sorbin and SH3 domain containing 1 (SORBS1), Danio rerio [ENSDARP00000118105]

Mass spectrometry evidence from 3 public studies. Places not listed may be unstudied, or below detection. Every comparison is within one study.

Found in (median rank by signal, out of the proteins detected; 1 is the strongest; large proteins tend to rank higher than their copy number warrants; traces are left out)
• ventricle [#280 of 5000 (1 study)]
• atrium [#560 of 5300 (1 study)]
• larva [#3500 of 6000 (1 study)]
• PAC2 cells [#3900 of 6400 (1 study)]